Homo sapiens Q96DP0 cDNA FLJ31479 fis, clone NT2NE2001634, moderately similar to NADH-UBIQUINONE OXIDOREDUCTASE 9 KD SUBUNIT

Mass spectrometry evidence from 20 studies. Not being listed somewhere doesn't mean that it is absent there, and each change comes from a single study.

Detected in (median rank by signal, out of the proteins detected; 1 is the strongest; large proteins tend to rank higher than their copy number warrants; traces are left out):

- inner foreskin; #340 of 580 (1 study)
- outer foreskin; #360 of 600 (1 study)
- U-87 MG cells; #1700 of 7400 (1 study)
- HaCaT cells; #2000 of 8400 (1 study)
- EBC-1 cells; #1900 of 7100 (1 study)
- T2 cells; #1700 of 4700 (1 study)
- blood platelets; #1700 of 4100 (1 study)
- HMC3 cells; #2800 of 8200 (1 study)
- podocytes; #1700 of 2900 (1 study)
- T24 cells; #2500 of 5700 (1 study)
- coronary artery smooth muscle cells; #2100 of 3600 (2 studies, 1800 to 2400)
- GAMG cells; #3100 of 7400 (1 study)
- gingival fibroblasts (Homo sapiens with Human alphaherpesvirus 1); #2600 of 5200 (1 study)
- interventricular septum; #2800 of 5400 (1 study)
- colon organoids; #2300 of 3300 (1 study)
- HEL cells; #3000 of 5500 (1 study)
- breast; #3700 of 7300 (1 study)
- TIG-3 cells; #3600 of 6700 (1 study)

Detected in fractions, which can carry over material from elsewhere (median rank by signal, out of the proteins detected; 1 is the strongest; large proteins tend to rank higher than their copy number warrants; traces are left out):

- HL-60 cells, SMA-resistant membranes; #380 of 1400 (1 study)

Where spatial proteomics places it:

- mitochondrion; HEK293 cells

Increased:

- HSV-1 infection 36 h vs 0 h [human gingival fibroblasts cultured in vitro]: 1.7x (n=3)
- HSV-1 infection 48 h vs 0 h [human gingival fibroblasts cultured in vitro]: 1.8x (n=3)
- HSV-1 infection 72 h vs 0 h [human gingival fibroblasts cultured in vitro]: 1.7x (n=3)
- simvastatin (25 µM, 48 h) vs vehicle control [human HepG2 cells]: 2.9x (n=3, technical repeats)

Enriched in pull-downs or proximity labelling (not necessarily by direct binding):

- Flag-Tet2CD pull-down vs empty vector pull-down [anti-FLAG pull-downs from human SW480 colon cancer cells]: quantified only in SW480 Tet2CD (n=3, technical repeats)